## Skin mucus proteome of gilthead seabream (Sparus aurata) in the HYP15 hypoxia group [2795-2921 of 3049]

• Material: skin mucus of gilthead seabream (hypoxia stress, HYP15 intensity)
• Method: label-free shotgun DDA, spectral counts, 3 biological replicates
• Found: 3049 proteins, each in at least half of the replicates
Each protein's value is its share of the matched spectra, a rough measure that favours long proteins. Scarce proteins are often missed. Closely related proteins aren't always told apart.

{"Rank": 2795, "Gene": "UBE2A", "Description": "E2 ubiquitin-conjugating enzyme", "Amount (ppm)": 28, "Found in": "2/3"}
{"Rank": 2796, "Gene": "PPP1CA", "Description": "Serine/threonine-protein phosphatase", "Amount (ppm)": 28, "Found in": "2/3"}
{"Rank": 2797, "Gene": "LOC115585219", "Description": "Tubulin alpha chain", "Amount (ppm)": 28, "Found in": "2/3"}
{"Rank": 2798, "Gene": "LSM1", "Description": "U6 snRNA-associated Sm-like protein LSm1", "Amount (ppm)": 28, "Found in": "3/3"}
{"Rank": 2799, "Gene": "si:ch73-22o12.1", "Description": "Si:ch73-22o12.1", "Amount (ppm)": 28, "Found in": "3/3"}
{"Rank": 2800, "Gene": "SEC24D", "Description": "SEC24 homolog D, COPII coat complex component", "Amount (ppm)": 28, "Found in": "3/3"}
{"Rank": 2801, "Gene": "ubr7", "Description": "Putative E3 ubiquitin-protein ligase UBR7", "Amount (ppm)": 28, "Found in": "3/3"}
{"Rank": 2802, "Gene": "KRI1", "Description": "Protein KRI1 homolog", "Amount (ppm)": 28, "Found in": "3/3"}
{"Rank": 2803, "Gene": "gcfc2", "Description": "GC-rich sequence DNA-binding factor 2", "Amount (ppm)": 28, "Found in": "3/3"}
{"Rank": 2804, "Gene": "GCC1", "Description": "GRIP and coiled-coil domain-containing protein 1", "Amount (ppm)": 28, "Found in": "3/3"}
{"Rank": 2805, "Gene": "LOC115566838", "Description": "Pentraxin family member", "Amount (ppm)": 28, "Found in": "3/3"}
{"Rank": 2806, "Gene": "micall1a", "Description": "MICAL-like 1a", "Amount (ppm)": 28, "Found in": "3/3"}
{"Rank": 2807, "Gene": "EXOSC6", "Description": "Exosome complex component MTR3", "Amount (ppm)": 28, "Found in": "3/3"}
{"Rank": 2808, "Gene": "GSPT1", "Description": "G1 to S phase transition 1", "Amount (ppm)": 28, "Found in": "3/3"}
{"Rank": 2809, "Gene": "COMMD7", "Description": "COMM domain containing 7", "Amount (ppm)": 28, "Found in": "3/3"}
{"Rank": 2810, "Gene": "COQ3", "Description": "Ubiquinone biosynthesis O-methyltransferase, mitochondrial", "Amount (ppm)": 28, "Found in": "3/3"}
{"Rank": 2811, "Gene": "CTSK", "Description": "Cathepsin K", "Amount (ppm)": 28, "Found in": "3/3"}
{"Rank": 2812, "Gene": "SYTL4", "Description": "Synaptotagmin-like protein 4", "Amount (ppm)": 28, "Found in": "3/3"}
{"Rank": 2813, "Gene": "LZIC", "Description": "Leucine zipper and CTNNBIP1 domain containing", "Amount (ppm)": 28, "Found in": "3/3"}
{"Rank": 2814, "Gene": "RER1", "Description": "Protein RER1", "Amount (ppm)": 28, "Found in": "3/3"}
{"Rank": 2815, "Gene": "SRPRA", "Description": "SRP receptor subunit alpha", "Amount (ppm)": 28, "Found in": "3/3"}
{"Rank": 2816, "Gene": "PES1", "Description": "Pescadillo homolog", "Amount (ppm)": 28, "Found in": "3/3"}
{"Rank": 2817, "Gene": "SRM", "Description": "Spermidine synthase", "Amount (ppm)": 28, "Found in": "3/3"}
{"Rank": 2818, "Gene": "TMED9", "Description": "Transmembrane p24 trafficking protein 9", "Amount (ppm)": 28, "Found in": "3/3"}
{"Rank": 2819, "Gene": "NCAPD2", "Description": "Condensin complex subunit 1", "Amount (ppm)": 28, "Found in": "3/3"}
{"Rank": 2820, "Gene": "ACAP1", "Description": "Arf-GAP with coiled-coil, ANK repeat and PH domain-containing protein", "Amount (ppm)": 28, "Found in": "3/3"}
{"Rank": 2821, "Gene": "fyb1b", "Description": "FYN-binding protein 1-like", "Amount (ppm)": 28, "Found in": "3/3"}
{"Rank": 2822, "Gene": "zmp:0000000755", "Description": "Phosphofurin acidic cluster sorting protein 1-like", "Amount (ppm)": 28, "Found in": "3/3"}
{"Rank": 2823, "Gene": "dhfr", "Description": "dihydrofolate reductase", "Amount (ppm)": 28, "Found in": "3/3"}
{"Rank": 2824, "Gene": "SRRT", "Description": "Serrate RNA effector molecule homolog (Arabidopsis)", "Amount (ppm)": 28, "Found in": "3/3"}
{"Rank": 2825, "Gene": "GLB1", "Description": "Beta-galactosidase", "Amount (ppm)": 28, "Found in": "3/3"}
{"Rank": 2826, "Gene": "IKBKB", "Description": "IkappaB kinase", "Amount (ppm)": 28, "Found in": "3/3"}
{"Rank": 2827, "Gene": "serpinf2a", "Description": "Serpin domain-containing protein", "Amount (ppm)": 28, "Found in": "2/3"}
{"Rank": 2828, "Gene": "PPP1R14C", "Description": "Protein phosphatase 1, regulatory (inhibitor) subunit 14C", "Amount (ppm)": 28, "Found in": "2/3"}
{"Rank": 2829, "Gene": "itpka", "Description": "Kinase", "Amount (ppm)": 28, "Found in": "2/3"}
{"Rank": 2830, "Gene": "gatd1", "Description": "Glutamine amidotransferase-like class 1 domain-containing protein 1", "Amount (ppm)": 28, "Found in": "2/3"}
{"Rank": 2831, "Gene": "NDUFA7", "Description": "NADH dehydrogenase [ubiquinone] 1 alpha subcomplex subunit 7", "Amount (ppm)": 28, "Found in": "2/3"}
{"Rank": 2832, "Gene": "ssh2b", "Description": "protein-serine/threonine phosphatase", "Amount (ppm)": 28, "Found in": "2/3"}
{"Rank": 2833, "Gene": "CASP7", "Description": "Caspase 7, apoptosis-related cysteine peptidase", "Amount (ppm)": 28, "Found in": "2/3"}
{"Rank": 2834, "Gene": "RBM5", "Description": "RNA binding motif protein 5", "Amount (ppm)": 28, "Found in": "2/3"}
{"Rank": 2835, "Gene": "CKAP5", "Description": "Cytoskeleton associated protein 5", "Amount (ppm)": 28, "Found in": "2/3"}
{"Rank": 2836, "Gene": "CASZ1", "Description": "Castor zinc finger 1", "Amount (ppm)": 28, "Found in": "2/3"}
{"Rank": 2837, "Gene": "SEH1L", "Description": "SEH1-like (S. cerevisiae)", "Amount (ppm)": 28, "Found in": "2/3"}
{"Rank": 2838, "Gene": "RBBP6", "Description": "RB binding protein 6, ubiquitin ligase", "Amount (ppm)": 28, "Found in": "2/3"}
{"Rank": 2839, "Gene": "PTPN2", "Description": "Tyrosine-protein phosphatase non-receptor type", "Amount (ppm)": 28, "Found in": "2/3"}
{"Rank": 2840, "Gene": "CSNK1D", "Description": "non-specific serine/threonine protein kinase", "Amount (ppm)": 28, "Found in": "2/3"}
{"Rank": 2841, "Gene": "ADISSP", "Description": "Adipose secreted signaling protein", "Amount (ppm)": 28, "Found in": "2/3"}
{"Rank": 2842, "Gene": "DIP2B", "Description": "Disco-interacting protein 2 homolog Ba", "Amount (ppm)": 28, "Found in": "2/3"}
{"Rank": 2843, "Gene": "LOC115567919", "Description": "Extracellular matrix protein 1b", "Amount (ppm)": 28, "Found in": "2/3"}
{"Rank": 2844, "Gene": "SNRPC", "Description": "U1 small nuclear ribonucleoprotein C", "Amount (ppm)": 28, "Found in": "2/3"}
{"Rank": 2845, "Gene": "SHROOM2", "Description": "Shroom family member 2", "Amount (ppm)": 28, "Found in": "2/3"}
{"Rank": 2846, "Gene": "LOC115587419", "Description": "Uncharacterized LOC115587419", "Amount (ppm)": 28, "Found in": "2/3"}
{"Rank": 2847, "Gene": "CTBS", "Description": "Di-N-acetylchitobiase", "Amount (ppm)": 28, "Found in": "2/3"}
{"Rank": 2848, "Gene": "OGA", "Description": "Protein O-GlcNAcase", "Amount (ppm)": 28, "Found in": "2/3"}
{"Rank": 2849, "Gene": "zgc:110239", "Description": "Si:dkey-267n13.1", "Amount (ppm)": 28, "Found in": "2/3"}
{"Rank": 2850, "Gene": "PRKCD", "Description": "Protein kinase C", "Amount (ppm)": 28, "Found in": "2/3"}
{"Rank": 2851, "Gene": "LOC115594561", "Description": "Calpain-1 catalytic subunit-like", "Amount (ppm)": 28, "Found in": "2/3"}
{"Rank": 2852, "Gene": "TXNDC9", "Description": "Thioredoxin domain-containing protein 9", "Amount (ppm)": 28, "Found in": "2/3"}
{"Rank": 2853, "Gene": "H6PD", "Description": "Hexose-6-phosphate dehydrogenase/glucose 1-dehydrogenase", "Amount (ppm)": 28, "Found in": "2/3"}
{"Rank": 2854, "Gene": "KRT222", "Description": "Keratin 222", "Amount (ppm)": 22, "Found in": "2/3"}
{"Rank": 2855, "Gene": "LOC115582391", "Description": "Peptidoglycan recognition protein 2", "Amount (ppm)": 22, "Found in": "2/3"}
{"Rank": 2856, "Gene": "MRPL12", "Description": "Large ribosomal subunit protein bL12m", "Amount (ppm)": 22, "Found in": "2/3"}
{"Rank": 2857, "Gene": "ANO8", "Description": "Anoctamin", "Amount (ppm)": 22, "Found in": "2/3"}
{"Rank": 2858, "Gene": "RRS1", "Description": "Ribosome biogenesis regulatory protein", "Amount (ppm)": 22, "Found in": "2/3"}
{"Rank": 2859, "Gene": "DIS3", "Description": "Exosome complex exonuclease RRP44", "Amount (ppm)": 22, "Found in": "2/3"}
{"Rank": 2860, "Gene": "LOC115566832", "Description": "Pentraxin (PTX) domain-containing protein", "Amount (ppm)": 22, "Found in": "2/3"}
{"Rank": 2861, "Gene": "AARS2", "Description": "Alanine--tRNA ligase", "Amount (ppm)": 22, "Found in": "2/3"}
{"Rank": 2862, "Gene": "srpk1b", "Description": "non-specific serine/threonine protein kinase", "Amount (ppm)": 22, "Found in": "2/3"}
{"Rank": 2863, "Gene": "TUBG1", "Description": "Tubulin gamma chain", "Amount (ppm)": 22, "Found in": "2/3"}
{"Rank": 2864, "Gene": "CBX5", "Description": "Chromobox homolog 5 (HP1 alpha homolog, Drosophila)", "Amount (ppm)": 22, "Found in": "2/3"}
{"Rank": 2865, "Gene": "si:ch73-95l15.5", "Description": "Uncharacterized LOC115567583", "Amount (ppm)": 22, "Found in": "2/3"}
{"Rank": 2866, "Gene": "CACTIN", "Description": "Splicing factor Cactin", "Amount (ppm)": 22, "Found in": "2/3"}
{"Rank": 2867, "Gene": "prps1b", "Description": "Ribose-phosphate pyrophosphokinase 1", "Amount (ppm)": 22, "Found in": "2/3"}
{"Rank": 2868, "Gene": "BMP2K", "Description": "BMP2 inducible kinase", "Amount (ppm)": 22, "Found in": "2/3"}
{"Rank": 2869, "Gene": "GATAD2B", "Description": "GATA zinc finger domain containing 2B", "Amount (ppm)": 22, "Found in": "2/3"}
{"Rank": 2870, "Gene": "LOC115589785", "Description": "Uncharacterized LOC115589785", "Amount (ppm)": 22, "Found in": "2/3"}
{"Rank": 2871, "Gene": "ARHGEF26", "Description": "Rho guanine nucleotide exchange factor 26", "Amount (ppm)": 21, "Found in": "2/3"}
{"Rank": 2872, "Gene": "TNIP1", "Description": "TNFAIP3-interacting protein 1", "Amount (ppm)": 21, "Found in": "2/3"}
{"Rank": 2873, "Gene": "BCAS2", "Description": "Pre-mRNA-splicing factor SPF27", "Amount (ppm)": 21, "Found in": "2/3"}
{"Rank": 2874, "Gene": "LOC115595301", "Description": "ELKS/RAB6-interacting/CAST family member 1", "Amount (ppm)": 21, "Found in": "2/3"}
{"Rank": 2875, "Gene": "MAN2B1", "Description": "Alpha-mannosidase", "Amount (ppm)": 21, "Found in": "2/3"}
{"Rank": 2876, "Gene": "srcap", "Description": "Snf2-related CREBBP activator protein", "Amount (ppm)": 21, "Found in": "2/3"}
{"Rank": 2877, "Gene": "A0A671W060", "Description": "NACHT domain-containing protein", "Amount (ppm)": 21, "Found in": "2/3"}
{"Rank": 2878, "Gene": "FAH", "Description": "Fumarylacetoacetase", "Amount (ppm)": 21, "Found in": "2/3"}
{"Rank": 2879, "Gene": "leng9", "Description": "Tweety family member 1", "Amount (ppm)": 21, "Found in": "2/3"}
{"Rank": 2880, "Gene": "TMEM263", "Description": "Transmembrane protein 263", "Amount (ppm)": 21, "Found in": "2/3"}
{"Rank": 2881, "Gene": "MAP3K6", "Description": "mitogen-activated protein kinase kinase kinase", "Amount (ppm)": 21, "Found in": "2/3"}
{"Rank": 2882, "Gene": "WASHC5", "Description": "WASH complex subunit 5", "Amount (ppm)": 21, "Found in": "2/3"}
{"Rank": 2883, "Gene": "A0A671WTK8", "Description": "Ig-like domain-containing protein", "Amount (ppm)": 21, "Found in": "2/3"}
{"Rank": 2884, "Gene": "EFNB2", "Description": "Ephrin-B2a", "Amount (ppm)": 21, "Found in": "2/3"}
{"Rank": 2885, "Gene": "ARAP1", "Description": "ArfGAP with RhoGAP domain, ankyrin repeat and PH domain 1", "Amount (ppm)": 21, "Found in": "2/3"}
{"Rank": 2886, "Gene": "A0A671UMQ7", "Description": "B30.2/SPRY domain-containing protein", "Amount (ppm)": 21, "Found in": "2/3"}
{"Rank": 2887, "Gene": "PANK2", "Description": "pantothenate kinase", "Amount (ppm)": 21, "Found in": "2/3"}
{"Rank": 2888, "Gene": "NCOA5", "Description": "Nuclear receptor coactivator 5", "Amount (ppm)": 21, "Found in": "2/3"}
{"Rank": 2889, "Gene": "AKTIP", "Description": "Akt interacting protein", "Amount (ppm)": 21, "Found in": "2/3"}
{"Rank": 2890, "Gene": "METAP1", "Description": "Methionine aminopeptidase", "Amount (ppm)": 21, "Found in": "2/3"}
{"Rank": 2891, "Gene": "MED24", "Description": "Mediator of RNA polymerase II transcription subunit 24", "Amount (ppm)": 21, "Found in": "2/3"}
{"Rank": 2892, "Gene": "NCOR2", "Description": "Nuclear receptor corepressor 2", "Amount (ppm)": 21, "Found in": "2/3"}
{"Rank": 2893, "Gene": "LOC115567834", "Description": "E2 ubiquitin-conjugating enzyme", "Amount (ppm)": 21, "Found in": "2/3"}
{"Rank": 2894, "Gene": "igfbp7", "Description": "Insulin-like growth factor binding protein 7", "Amount (ppm)": 21, "Found in": "2/3"}
{"Rank": 2895, "Gene": "STK24", "Description": "Serine/threonine-protein kinase 24", "Amount (ppm)": 21, "Found in": "2/3"}
{"Rank": 2896, "Gene": "srsf2b", "Description": "Serine/arginine-rich splicing factor 2", "Amount (ppm)": 21, "Found in": "2/3"}
{"Rank": 2897, "Gene": "SYMPK", "Description": "Symplekin scaffold protein", "Amount (ppm)": 21, "Found in": "2/3"}
{"Rank": 2898, "Gene": "A0A671VAD0", "Description": "NACHT domain-containing protein", "Amount (ppm)": 21, "Found in": "2/3"}
{"Rank": 2899, "Gene": "NCK1", "Description": "Cytoplasmic protein", "Amount (ppm)": 21, "Found in": "2/3"}
{"Rank": 2900, "Gene": "LOC115583968", "Description": "Zinc-binding protein A33-like", "Amount (ppm)": 21, "Found in": "2/3"}
{"Rank": 2901, "Gene": "atxn2l", "Description": "Ataxin 2-like", "Amount (ppm)": 21, "Found in": "2/3"}
{"Rank": 2902, "Gene": "NAA20", "Description": "N-alpha-acetyltransferase 20", "Amount (ppm)": 21, "Found in": "2/3"}
{"Rank": 2903, "Gene": "SERPIND1", "Description": "Serpin peptidase inhibitor, clade D (heparin cofactor), member 1", "Amount (ppm)": 21, "Found in": "2/3"}
{"Rank": 2904, "Gene": "MYBBP1A", "Description": "MYB binding protein (P160) 1a", "Amount (ppm)": 21, "Found in": "2/3"}
{"Rank": 2905, "Gene": "A0A671UTT5", "Description": "TIR domain-containing protein", "Amount (ppm)": 21, "Found in": "2/3"}
{"Rank": 2906, "Gene": "ALDH3B2", "Description": "Aldehyde dehydrogenase", "Amount (ppm)": 21, "Found in": "2/3"}
{"Rank": 2907, "Gene": "FXN", "Description": "Frataxin, mitochondrial", "Amount (ppm)": 21, "Found in": "2/3"}
{"Rank": 2908, "Gene": "A0A671XRX4", "Description": "SAM domain-containing protein", "Amount (ppm)": 21, "Found in": "2/3"}
{"Rank": 2909, "Gene": "GNB4", "Description": "Guanine nucleotide binding protein (G protein), beta polypeptide 4b", "Amount (ppm)": 21, "Found in": "2/3"}
{"Rank": 2910, "Gene": "SRSF5", "Description": "Serine/arginine-rich splicing factor 5", "Amount (ppm)": 21, "Found in": "2/3"}
{"Rank": 2911, "Gene": "KIF3A", "Description": "Kinesin-like protein", "Amount (ppm)": 21, "Found in": "2/3"}
{"Rank": 2912, "Gene": "DNAJC21", "Description": "DnaJ homolog subfamily C member 21", "Amount (ppm)": 21, "Found in": "2/3"}
{"Rank": 2913, "Gene": "A0A671VI40", "Description": "Eukaryotic translation initiation factor 2-alpha kinase 2", "Amount (ppm)": 21, "Found in": "2/3"}
{"Rank": 2914, "Gene": "BRIX1", "Description": "Ribosome biogenesis protein BRX1 homolog", "Amount (ppm)": 21, "Found in": "2/3"}
{"Rank": 2915, "Gene": "LOC115582598", "Description": "N-acylethanolamine-hydrolyzing acid amidase", "Amount (ppm)": 21, "Found in": "2/3"}
{"Rank": 2916, "Gene": "LOC115592889", "Description": "Aryl hydrocarbon receptor-like", "Amount (ppm)": 21, "Found in": "2/3"}
{"Rank": 2917, "Gene": "A0A671VFW9", "Description": "VWFA domain-containing protein", "Amount (ppm)": 21, "Found in": "3/3"}
{"Rank": 2918, "Gene": "pnn", "Description": "Pinin", "Amount (ppm)": 21, "Found in": "3/3"}
{"Rank": 2919, "Gene": "LOC115578586", "Description": "Fibrinogen C-terminal domain-containing protein", "Amount (ppm)": 21, "Found in": "3/3"}
{"Rank": 2920, "Gene": "PLA2G7", "Description": "Platelet-activating factor acetylhydrolase", "Amount (ppm)": 21, "Found in": "3/3"}
{"Rank": 2921, "Gene": "anxa3b", "Description": "Annexin", "Amount (ppm)": 21, "Found in": "3/3"}